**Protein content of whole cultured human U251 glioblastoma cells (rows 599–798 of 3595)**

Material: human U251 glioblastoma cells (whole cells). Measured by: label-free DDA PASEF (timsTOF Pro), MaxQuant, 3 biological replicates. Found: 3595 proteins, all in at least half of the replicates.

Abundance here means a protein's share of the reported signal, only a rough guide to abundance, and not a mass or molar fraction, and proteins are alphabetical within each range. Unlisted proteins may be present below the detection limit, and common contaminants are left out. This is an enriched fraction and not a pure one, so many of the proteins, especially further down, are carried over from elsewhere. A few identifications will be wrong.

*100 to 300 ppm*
ACIN1
ACSL4
AKR1C3
ALCAM
ALDH7A1
ALDH9A1
ARPC1A
ATIC
ATP1B3
ATP5F1C
ATP5PD
BAG3
BUB3
CAD
CAMK2D
CAND1
CAPNS1
CAPRIN1
CAPZA2
CCAR2
CCDC47
CDC37
CDH2
CDV3
CHCHD3
CLIC4
CLIP1
CNPY2
COL6A1
COPB1
COPE
COPS4
CORO1B
COX4I1
CPNE3
CRK
CTPS1
CTSB
DAD1
DCTN1
DCTN2
DDX1
DDX6
DECR1
DNAJB1
DPP3
DYNC1I2
DYNLL2
DYNLRB1/DYNLRB2
EDC4
EGFR
EHD4
EIF2S1
EIF2S2
EIF3D
EIF3E
EIF3F
EIF3G
EIF4B
EIF6
EMD
EPS15
ESYT1
ETF1
ETFA
FABP7
FAM120A
FAU
FBL
FKBP4
FKBP9
FTL
FUBP3
G3BP1
GBE1
GDI1
GFPT1
GLRX3
GNAI3
GOLGB1
GORASP2
GPC1
GRPEL1
GSR
H2AZ2/H2AZ1
HADHB
HARS1
HMGB2
HNRNPH3
HNRNPUL1
HUWE1
IDH3B
ITM2B
JPT1
KARS1
LARS1
LGALS3
LIMCH1
LRPAP1
LRRC59
LUC7L2
MACROH2A1
MARS1
MAT2A
MCM4
MRPL12
MTDH
MYO18A
NAMPT
NCEH1
NDUFS1
NDUFS3
NNT
NOMO1/NOMO3/NOMO2
NUP155
NUP93
OGDH
OLA1
OTUB1
P3H1
PCBP2/PCBP3
PCMT1
PDLIM4
PEPD
PLP2
POR
PRKAR2A
PRPS2
PSMA2
PSMA3
PSMA4
PSMB3
PSMB4
PSMC3
PSMD12
PTGFRN
QKI
RAB10
RANBP2
RANGAP1
RBM3
RPL24
RPL29
RPL34
RPS17
RPS28
RPS29
RTCB
SAFB
SARNP
SCAMP3
SCP2
SDF4
SDHA
SEPTIN11
SERPINH1
SF3A1
SF3B1
SFN
SFXN1
SHTN1
SLC25A13
SLC25A3
SLC2A1
SMC2
SMC3
SNRNP70
SNRPD2
SNRPN/SNRPB
SNX3
SPAG9
SPARC
SRP9
SRSF9
SSB
STOML2
STT3A
SUMF2
SUPT16H
SYPL1
TARDBP
TARS1
TMED7
TMOD3
TMX1
TNPO1
TPD52L2
TRIP6
TUBB3
TXNDC12
TXNDC17
U2AF2
UBE2L3/UBE2L5
UBE2N/UBE2NL
UGGT1
UNC45A
UQCRFS1
USP5
VAT1
VLDLR